CKM (Creatine kinase M-type) in Gallus gallus

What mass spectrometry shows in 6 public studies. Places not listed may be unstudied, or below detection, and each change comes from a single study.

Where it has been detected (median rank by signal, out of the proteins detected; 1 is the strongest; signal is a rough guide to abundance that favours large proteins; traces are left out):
skeletal muscle	rank 5 of 1000 (1 study)
breast muscle	rank 7 of 840 (2 studies)
blood plasma	rank 79 of 660 (1 study)
DT40 cells	rank 3900 of 6100 (1 study)

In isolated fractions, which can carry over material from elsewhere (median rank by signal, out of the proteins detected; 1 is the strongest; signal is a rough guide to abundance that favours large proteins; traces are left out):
pectoralis major muscle, sarcoplasmic reticulum	rank 7 of 1700 (1 study)